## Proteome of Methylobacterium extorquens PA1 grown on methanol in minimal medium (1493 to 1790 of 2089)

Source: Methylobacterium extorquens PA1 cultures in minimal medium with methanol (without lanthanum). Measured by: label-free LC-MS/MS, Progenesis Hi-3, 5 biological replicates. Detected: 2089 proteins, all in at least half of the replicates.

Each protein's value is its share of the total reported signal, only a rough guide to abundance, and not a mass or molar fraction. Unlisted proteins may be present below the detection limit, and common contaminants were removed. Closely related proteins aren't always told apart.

| gene or accession | description | organism | amount (ppm) |
| --- | --- | --- | --- |
| WP_012252938.1 | urease accessory protein UreE |  | 31 |
| WP_012254617.1 | diguanylate cyclase |  | 31 |
| WP_012251964.1 | chemotaxis sensory transducer |  | 31 |
| WP_012252319.1 | arginase |  | 31 |
| WP_012255344.1 | manganese catalase |  | 30 |
| WP_012254549.1 | signal transduction histidine kinase |  | 30 |
| WP_012255576.1 | nitrate transporter |  | 30 |
| WP_012255631.1 | nicotinate phosphoribosyltransferase |  | 30 |
| WP_003601795.1 | hypothetical protein |  | 30 |
| WP_012255054.1 | aldo/keto reductase |  | 30 |
| WP_012255182.1 | exodeoxyribonuclease III | Methylobacterium extorquens | 30 |
| WP_012254072.1 | DNA-binding protein |  | 30 |
| WP_003601051.1 | hypothetical protein |  | 30 |
| WP_042508883.1 | metallophosphatase |  | 30 |
| WP_012255803.1 | Tol-Pal system subunit TolQ |  | 30 |
| WP_042508965.1 | hypothetical protein |  | 30 |
| WP_042508812.1 | glycosyl transferase family 1 |  | 30 |
| WP_012252071.1 | hypothetical protein |  | 30 |
| WP_003604644.1 | hypothetical protein |  | 30 |
| WP_012253015.1 | C4-dicarboxylate ABC transporter permease |  | 30 |
| WP_042508981.1 | aminobenzoate synthetase |  | 29 |
| WP_012254427.1 | threonine aldolase |  | 29 |
| WP_042509098.1 | 4Fe-4S ferredoxin |  | 29 |
| WP_012253082.1 | hypothetical protein |  | 29 |
| WP_012253215.1 | amylo-alpha-1,6-glucosidase |  | 29 |
| WP_004446447.1 | sigma-54-dependent Fis family transcriptional regulator |  | 29 |
| WP_012254499.1 | acetaldehyde dehydrogenase |  | 29 |
| WP_012253596.1 | acyl-CoA thioesterase II |  | 29 |
| WP_012254423.1 | Nrd protein |  | 29 |
| WP_003605674.1 | KpsF/GutQ family protein |  | 29 |
| dapF | Diaminopimelate epimerase | Methylorubrum extorquens | 29 |
| WP_012255294.1 | hypothetical protein |  | 29 |
| WP_042508731.1 | hypothetical protein | Methylobacterium extorquens | 29 |
| WP_003599109.1 | hypothetical protein |  | 28 |
| WP_012253065.1 | metal-binding protein |  | 28 |
| WP_012255103.1 | RND transporter MFP subunit |  | 28 |
| WP_015951333.1 | hypothetical protein |  | 28 |
| WP_012253195.1 | esterase |  | 28 |
| WP_012255441.1 | ACR family transporter |  | 28 |
| WP_012255340.1 | DNA-binding response regulator |  | 28 |
| WP_012253000.1 | hypothetical protein |  | 28 |
| WP_012255378.1 | acyl-CoA dehydrogenase |  | 28 |
| WP_012253627.1 | hypothetical protein |  | 28 |
| WP_042508710.1 | penicillin-binding protein |  | 28 |
| WP_042509248.1 | TonB-dependent receptor |  | 28 |
| WP_012255320.1 | ABC transporter ATP-binding protein |  | 28 |
| WP_012255442.1 | RND transporter |  | 28 |
| WP_012253455.1 | ArsR family transcriptional regulator |  | 28 |
| WP_012253964.1 | hypothetical protein |  | 28 |
| WP_012253694.1 | NADP-dependent oxidoreductase |  | 28 |
| WP_003597185.1 | NAD-dependent deacetylase |  | 28 |
| WP_042508711.1 | phosphomannomutase |  | 28 |
| WP_012252149.1 | glycosyl transferase |  | 28 |
| WP_012253497.1 | hypothetical protein |  | 28 |
| WP_012253930.1 | aminotransferase |  | 28 |
| WP_012255280.1 | VWA domain-containing protein |  | 28 |
| WP_042508799.1 | UDP-phosphate glucose phosphotransferase |  | 27 |
| WP_003601059.1 | hypothetical protein |  | 27 |
| WP_012254529.1 | hypothetical protein |  | 27 |
| WP_003603100.1 | hypothetical protein |  | 27 |
| WP_012252634.1 | hypothetical protein |  | 27 |
| WP_012253400.1 | hypothetical protein |  | 27 |
| WP_012253717.1 | ribonuclease III |  | 27 |
| WP_012252569.1 | CDP-glucose 4,6-dehydratase |  | 27 |
| WP_012255521.1 | two-component sensor histidine kinase |  | 27 |
| WP_003604446.1 | ABC transporter |  | 27 |
| WP_003597713.1 | hypothetical protein |  | 27 |
| WP_012255584.1 | hypothetical protein |  | 27 |
| WP_012254730.1 | ABC transporter permease |  | 27 |
| WP_012255092.1 | class IV aminotransferase |  | 26 |
| WP_012253942.1 | ABC transporter substrate-binding protein |  | 26 |
| WP_012255583.1 | signal transduction histidine kinase |  | 26 |
| WP_012253671.1 | peptidase |  | 26 |
| nrdR | Transcriptional repressor NrdR | Methylorubrum extorquens | 26 |
| WP_012254290.1 | phospholipid N-methyltransferase |  | 26 |
| WP_012253260.1 | glyoxalase |  | 26 |
| WP_012255372.1 | glycosyl transferase |  | 26 |
| WP_012253961.1 | type I pantothenate kinase |  | 26 |
| WP_004446832.1 | hypothetical protein |  | 26 |
| Mext_0857 | 8-amino-7-oxononanoate synthase | Methylorubrum extorquens | 26 |
| WP_042509238.1 | glucan biosynthesis glucosyltransferase H |  | 26 |
| WP_012254028.1 | cyclic pyranopterin phosphate synthase MoaA |  | 26 |
| WP_042509255.1 | amino acid ABC transporter ATP-binding protein |  | 26 |
| WP_012252746.1 | formyl transferase |  | 26 |
| WP_012254060.1 | glycosyl transferase family 1 |  | 26 |
| WP_012254001.1 | thiol:disulfide interchange protein |  | 26 |
| WP_012253542.1 | hypothetical protein |  | 26 |
| WP_003605285.1 | pyrimidine 5'-nucleotidase |  | 26 |
| WP_012253947.1 | capsular polysaccharide biosynthesis protein |  | 26 |
| WP_012254584.1 | dimethylglycine dehydrogenase |  | 26 |
| WP_012252980.1 | peptidase M48 |  | 25 |
| WP_012253123.1 | VWA domain-containing protein |  | 25 |
| WP_012253572.1 | MerR family transcriptional regulator |  | 25 |
| WP_012252220.1 | signal transduction histidine kinase |  | 25 |
| WP_012253901.1 | type II and III secretion system protein |  | 25 |
| WP_012253059.1 | precorrin-3B C(17)-methyltransferase |  | 25 |
| WP_012252936.1 | Urease accessory protein UreG 2 |  | 25 |
| WP_003604007.1 | transcriptional repressor |  | 25 |
| WP_003603614.1 | NTP pyrophosphohydrolase |  | 25 |
| WP_012253035.1 | hypothetical protein |  | 25 |
| WP_012255736.1 | alpha-ketoglutarate transporter |  | 25 |
| WP_042509198.1 | RNA polymerase sigma-54 factor |  | 25 |
| WP_012254038.1 | thymidylate synthase |  | 25 |
| WP_012253541.1 | peptidase M48 |  | 25 |
| WP_012254970.1 | N-acetyltransferase GCN5 |  | 25 |
| WP_012253166.1 | pyruvate dehydrogenase |  | 25 |
| WP_012252999.1 | hypothetical protein |  | 25 |
| WP_012255034.1 | NAD(FAD)-dependent dehydrogenase |  | 25 |
| WP_003605051.1 | formate dehydrogenase |  | 25 |
| WP_012255778.1 | hypothetical protein |  | 25 |
| WP_012255141.1 | hypothetical protein |  | 25 |
| WP_042508769.1 | hypothetical protein |  | 24 |
| WP_003600805.1 | hypothetical protein |  | 24 |
| WP_012255693.1 | potassium transporter TrkA |  | 24 |
| WP_012252178.1 | multidrug ABC transporter ATP-binding protein |  | 24 |
| WP_012255456.1 | TetR family transcriptional regulator |  | 24 |
| WP_012255753.1 | hypothetical protein |  | 24 |
| WP_012253626.1 | desulfoferrodoxin |  | 24 |
| WP_012255264.1 | TonB-dependent receptor |  | 24 |
| WP_012252536.1 | chemotaxis sensory transducer |  | 24 |
| WP_012252543.1 | capsule polysaccharide transporter |  | 24 |
| WP_003598053.1 | di-trans,poly-cis-decaprenylcistransferase |  | 24 |
| WP_042508832.1 | cyclase/dehydrase |  | 24 |
| WP_012254525.1 | oxidoreductase |  | 24 |
| WP_012254023.1 | L-aspartate oxidase |  | 24 |
| WP_012254514.1 | hypothetical protein |  | 24 |
| WP_012255422.1 | hypothetical protein |  | 24 |
| WP_012253395.1 | dihydropteroate synthase |  | 24 |
| WP_012255524.1 | enoyl-CoA hydratase |  | 24 |
| WP_042508834.1 | nitroreductase |  | 24 |
| WP_012255859.1 | 6-phosphogluconolactonase |  | 24 |
| WP_003601860.1 | N-formylglutamate amidohydrolase |  | 24 |
| WP_012253333.1 | aminoglycoside phosphotransferase |  | 24 |
| WP_015857330.1 | DNA-binding protein |  | 24 |
| WP_003601966.1 | hypothetical protein |  | 23 |
| WP_012255293.1 | ATP-dependent DNA helicase RecG |  | 23 |
| WP_012253347.1 | quinoprotein dehydrogenase-associated SoxYZ-like carrier |  | 23 |
| WP_012255159.1 | 2'-5' RNA ligase |  | 23 |
| WP_012255316.1 | XRE family transcriptional regulator |  | 23 |
| WP_012253670.1 | transglutaminase |  | 23 |
| WP_012253407.1 | LPS biosynthesis protein |  | 23 |
| WP_012252962.1 | signal transduction histidine kinase |  | 23 |
| WP_012251891.1 | hypothetical protein |  | 23 |
| WP_042509005.1 | hypothetical protein |  | 23 |
| WP_012253077.1 | membrane protein |  | 23 |
| WP_003598038.1 | protein-tyrosine-phosphatase |  | 23 |
| WP_012254186.1 | transcriptional regulator |  | 23 |
| WP_003603725.1 | hypothetical protein |  | 23 |
| WP_012252593.1 | signal transduction histidine kinase |  | 23 |
| WP_042508675.1 | NAD-dependent dehydratase |  | 23 |
| WP_012253810.1 | NUDIX hydrolase |  | 23 |
| WP_012253389.1 | triphosphoribosyl-dephospho-CoA synthase |  | 23 |
| WP_012253413.1 | hypothetical protein |  | 22 |
| deoB | Phosphopentomutase | Methylorubrum extorquens | 22 |
| WP_012252468.1 | glycerol-3-phosphate dehydrogenase |  | 22 |
| WP_003599551.1 | signal protein PDZ |  | 22 |
| WP_012254284.1 | DNA repair protein RecN |  | 22 |
| WP_012254135.1 | catalase |  | 22 |
| WP_012253931.1 | multidrug transporter |  | 22 |
| WP_042509040.1 | class II glutamine amidotransferase |  | 22 |
| WP_042509179.1 | histidine kinase |  | 22 |
| WP_012252538.1 | helicase |  | 22 |
| WP_012254841.1 | signal transduction histidine kinase |  | 22 |
| WP_003605874.1 | hypothetical protein |  | 22 |
| WP_012254150.1 | hypothetical protein |  | 22 |
| WP_003604012.1 | chemotaxis protein |  | 22 |
| WP_012254117.1 | peptidoglycan-binding protein |  | 22 |
| WP_012255459.1 | TetR family transcriptional regulator |  | 22 |
| WP_003597693.1 | DNA polymerase III subunit epsilon |  | 22 |
| WP_012254172.1 | PAS domain-containing sensor histidine kinase |  | 21 |
| WP_042508656.1 | hypothetical protein |  | 21 |
| WP_012254216.1 | ABC transporter permease |  | 21 |
| WP_012253070.1 | cob(I)yrinic acid a,c-diamide adenosyltransferase |  | 21 |
| WP_012254119.1 | hypothetical protein |  | 21 |
| WP_012254898.1 | hypothetical protein |  | 21 |
| WP_012252604.1 | hypothetical protein |  | 21 |
| WP_042509054.1 | peptidase S10 |  | 21 |
| WP_012252614.1 | L-asparaginase |  | 21 |
| WP_042508985.1 | hypothetical protein |  | 21 |
| WP_012254141.1 | membrane protein |  | 21 |
| WP_012254294.1 | purine-nucleoside phosphorylase |  | 21 |
| WP_042509253.1 | aspartate ammonia-lyase |  | 21 |
| WP_012252885.1 | hemolysin secretion protein D |  | 21 |
| WP_012252648.1 | molecular chaperone DjlA |  | 21 |
| WP_012254666.1 | hypothetical protein |  | 21 |
| WP_042508756.1 | anti-sigma factor |  | 21 |
| WP_012253163.1 | transglycosylase |  | 21 |
| WP_012252127.1 | hypothetical protein |  | 21 |
| WP_012254665.1 | IMP dehydrogenase |  | 20 |
| WP_012255115.1 | alanine racemase |  | 20 |
| WP_042508877.1 | hypothetical protein |  | 20 |
| WP_012252665.1 | Holliday junction DNA helicase RuvA |  | 20 |
| WP_012255838.1 | magnesium-protoporphyrin IX monomethyl ester cyclase |  | 20 |
| WP_012253184.1 | tRNA uridine(34) 5-carboxymethylaminomethyl synthesis enzyme MnmG |  | 20 |
| WP_015821855.1 | hypothetical protein |  | 20 |
| WP_003602557.1 | DUF463 domain-containing protein |  | 20 |
| WP_003602930.1 | hypothetical protein |  | 20 |
| WP_012253073.1 | hypothetical protein |  | 20 |
| WP_042508814.1 | histidine kinase | Methylobacterium extorquens | 20 |
| WP_012252990.1 | ABC transporter |  | 20 |
| WP_012253639.1 | hypothetical protein |  | 20 |
| WP_012253720.1 | 16S rRNA pseudouridine(516) synthase |  | 20 |
| WP_012252185.1 | molecular chaperone TorD |  | 20 |
| WP_012255153.1 | hypothetical protein |  | 20 |
| WP_012252126.1 | hypothetical protein |  | 20 |
| WP_003600744.1 | hypothetical protein |  | 20 |
| WP_012253479.1 | microcin C ABC transporter ATP-binding protein YejF |  | 20 |
| WP_012253125.1 | hypothetical protein |  | 20 |
| WP_012255246.1 | TetR family transcriptional regulator |  | 20 |
| WP_012253034.1 |  |  | 19 |
| WP_012255806.1 | membrane protein |  | 19 |
| WP_012255168.1 | aromatic hydrocarbon degradation protein |  | 19 |
| WP_003602882.1 | GCN5 family N-acetyltransferase |  | 19 |
| WP_012254055.1 | hypothetical protein |  | 19 |
| WP_012254547.1 | amidohydrolase |  | 19 |
| WP_012253220.1 | thiamine biosynthesis protein ThiF |  | 19 |
| WP_012251892.1 |  |  | 19 |
| WP_012255097.1 | nucleoside triphosphate pyrophosphohydrolase |  | 19 |
| WP_012253063.1 | hypothetical protein |  | 19 |
| WP_012255577.1 | two-component system response regulator |  | 19 |
| WP_012255014.1 | hypothetical protein |  | 19 |
| WP_012255758.1 | hypothetical protein |  | 19 |
| WP_012253388.1 | alpha-L-glutamate ligase |  | 19 |
| WP_012254187.1 | chemotaxis response regulator protein-glutamate methylesterase |  | 19 |
| WP_012255303.1 | dolichol-phosphate mannosyltransferase |  | 19 |
| WP_012252096.1 | TetR family transcriptional regulator |  | 19 |
| WP_015951539.1 | hypothetical protein |  | 19 |
| WP_042508920.1 | hypothetical protein |  | 18 |
| WP_042508776.1 | lipid A 3-O-deacylase |  | 18 |
| WP_012253029.1 | hypothetical protein |  | 18 |
| WP_012252517.1 | cyclic nucleotide-binding protein | Methylobacterium extorquens | 18 |
| WP_012253417.1 | hypothetical protein |  | 18 |
| WP_012252322.1 | divalent-cation tolerance protein CutA |  | 18 |
| WP_012253127.1 | antitoxin |  | 18 |
| WP_012254667.1 | transglutaminase |  | 18 |
| WP_003600749.1 | ABC transporter permease |  | 18 |
| WP_012252714.1 | peptidase M23 |  | 18 |
| queA | S-adenosylmethionine:tRNA ribosyltransferase-isomerase | Methylorubrum extorquens | 18 |
| WP_012251938.1 | blue-light sensor BLUF |  | 18 |
| WP_015822121.1 | molybdenum cofactor biosynthesis protein MoaE |  | 18 |
| WP_012252982.1 | cupin |  | 18 |
| WP_042508911.1 | copper-binding protein |  | 18 |
| WP_012252675.1 | phosphoribulokinase |  | 18 |
| WP_012254653.1 | metal ABC transporter permease |  | 18 |
| WP_012252993.1 | DeoR family transcriptional regulator |  | 18 |
| WP_012252647.1 | N-acetylmuramoyl-L-alanine amidase |  | 17 |
| WP_012255787.1 | hypothetical protein |  | 17 |
| WP_042509183.1 | glycosyl transferase |  | 17 |
| WP_012252989.1 | ABC transporter |  | 17 |
| WP_012254849.1 | hypothetical protein |  | 17 |
| WP_012255813.1 | peptidase |  | 17 |
| WP_012254682.1 | exopolyphosphatase |  | 17 |
| WP_012253397.1 | hypothetical protein |  | 17 |
| WP_042509146.1 | glycosyl transferase family 1 |  | 17 |
| WP_012253394.1 | hypothetical protein |  | 17 |
| WP_012254214.1 | ArsR family transcriptional regulator |  | 17 |
| WP_012254006.1 | aldose 1-epimerase |  | 17 |
| WP_003600729.1 | large-conductance mechanosensitive channel |  | 17 |
| WP_003604303.1 | transcriptional regulator |  | 17 |
| WP_012252122.1 | glutathione peroxidase |  | 17 |
| WP_042509000.1 | histidine kinase |  | 17 |
| WP_042508926.1 | phosphorylase |  | 17 |
| WP_012252205.1 | hypothetical protein |  | 17 |
| WP_003603991.1 | glucose-1-phosphate cytidylyltransferase |  | 17 |
| WP_003605879.1 | XRE family transcriptional regulator |  | 17 |
| WP_012255155.1 | haloacid dehalogenase |  | 17 |
| WP_012255114.1 | DNA repair protein RadA |  | 16 |
| queC | 7-cyano-7-deazaguanine synthase | Methylorubrum extorquens | 16 |
| WP_012253662.1 | FAD-binding monooxygenase |  | 16 |
| WP_012255663.1 | aminotransferase |  | 16 |
| WP_012255407.1 | hypothetical protein |  | 16 |
| WP_012253200.1 | acyl-CoA N-acyltransferase |  | 16 |
| WP_012253967.1 | PAS domain-containing sensor histidine kinase |  | 16 |
| WP_012254052.1 | dipeptide epimerase |  | 16 |
| WP_012254220.1 | excinuclease ABC subunit C |  | 16 |
| WP_012253647.1 | MarR family transcriptional regulator |  | 16 |
| WP_012254167.1 | dehydrogenase |  | 16 |
| WP_012255234.1 | sigma-54-dependent Fis family transcriptional regulator |  | 16 |
| WP_042508929.1 | PAS domain-containing sensor histidine kinase |  | 16 |
| WP_012255325.1 | dehydrogenase |  | 16 |
| WP_042508835.1 | hypothetical protein |  | 16 |
| WP_012253920.1 | magnesium chelatase ATPase subunit I |  | 16 |
| WP_012252028.1 | D-2-hydroxyacid dehydrogenase |  | 16 |
| WP_042508967.1 | hypothetical protein |  | 16 |
| WP_012253900.1 | Flp pilus assembly protein CpaB |  | 15 |
| WP_015824323.1 | hybrid sensor histidine kinase/response regulator |  | 15 |
| WP_012254536.1 | alpha-ketoglutarate decarboxylase |  | 15 |
| WP_012253971.1 | heparinase |  | 15 |
| WP_012252743.1 | molybdopterin-binding protein |  | 15 |
| ADR1 | Regulatory protein ADR1 | Saccharomyces cerevisiae | 15 |
| WP_012255317.1 | dTMP kinase |  | 15 |
| WP_042509008.1 | hydroxypyruvate isomerase |  | 15 |
| WP_012252833.1 | mannose-6-phosphate isomerase |  | 15 |
| WP_012252751.1 | hypothetical protein |  | 15 |
| WP_012254271.1 | hypothetical protein |  | 15 |
| WP_003602874.1 | SsrA-binding protein |  | 15 |
| glpK | Glycerol kinase | Methylorubrum extorquens | 15 |
| WP_012252286.1 | CDP-paratose 2-epimerase |  | 15 |